Title: abcf-3, ABC transporter, class F in Caenorhabditis elegans

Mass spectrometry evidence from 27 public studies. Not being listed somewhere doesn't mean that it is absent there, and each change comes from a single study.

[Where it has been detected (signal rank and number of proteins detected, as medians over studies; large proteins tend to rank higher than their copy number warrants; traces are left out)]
* young adult: #590 of 5200 (2 studies, 400 to 790)
* whole animal: #630 of 4300 (5 studies, 380 to 810)
* adult worm: #600 of 2100 (1 study)
* gonad: #680 of 2500 (1 study)
* embryo: #600 of 1900 (1 study)
* larva: #810 of 3300 (1 study)
* whole organism: #990 of 4100 (6 studies, 640 to 1700)
* whole body: #1100 of 4900 (6 studies, 690 to 1400)
* dauer larva: #1200 of 3100 (1 study)
* L4 larva: #930 of 1700 (1 study)
* intestine: #1100 of 2100 (1 study)

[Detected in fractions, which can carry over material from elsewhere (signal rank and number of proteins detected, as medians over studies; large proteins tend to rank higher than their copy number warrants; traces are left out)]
* whole animal, insoluble fraction: #540 of 3900 (1 study)
* whole-animal lysate, soluble fraction: #1100 of 4000 (1 study)

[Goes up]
* added Sip1 vs no added chaperone, in insoluble fraction of lysate from non-synchronized hsp-17 deletion Caenorhabditis elegans heated at 37 °C: 3.8× (n=4)

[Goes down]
* adult day 5 vs adult day 1, in single whole adult Caenorhabditis elegans worms: 1.7× (n=11)
* added Sip1 vs no added chaperone, in soluble fraction of lysate from non-synchronized hsp-17 deletion Caenorhabditis elegans heated at 37 °C: 2× (n=4)
* day 5 vs day 1 of adulthood, wild type, in whole adult C. elegans worms: 2.2× (n=4)
* daf-2(e1370) vs wild type, both at day 15 of adulthood, in whole adult C. elegans worms: 2.4× (n=4)

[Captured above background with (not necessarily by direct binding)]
* GCN-1 pull-down vs N2 control, in GFP-Trap pull-downs from Caenorhabditis elegans: 52× (n=3)
* Sip1 pull-down vs pre-immune serum control, at 20 °C, in antiserum co-immunoprecipitations from lysate of mixed-stage Caenorhabditis elegans worms: 5.2× (n=3)
* Hsp16.2 pull-down vs pre-immune serum control, at 20 °C, in antiserum co-immunoprecipitations from lysate of mixed-stage Caenorhabditis elegans worms: 13× (n=3)
* Sip1 pull-down vs pre-immune serum control, at 37 °C, in antiserum co-immunoprecipitations from lysate of mixed-stage Caenorhabditis elegans worms: 4.1× (n=3)
* Hsp16.2 pull-down vs pre-immune serum control, at 37 °C, in antiserum co-immunoprecipitations from lysate of mixed-stage Caenorhabditis elegans worms: 6.8× (n=3)
* ENDU-2::EGFP pull-down vs control pull-down, in anti-GFP immunoprecipitates from Caenorhabditis elegans animals: 6.3× (n=2)

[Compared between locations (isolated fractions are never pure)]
* gonad vs intestine, single-worm tissue, in Caenorhabditis elegans: 2.5× higher (n=6)
* gonad vs intestine, in Caenorhabditis elegans: 13× higher (n=3)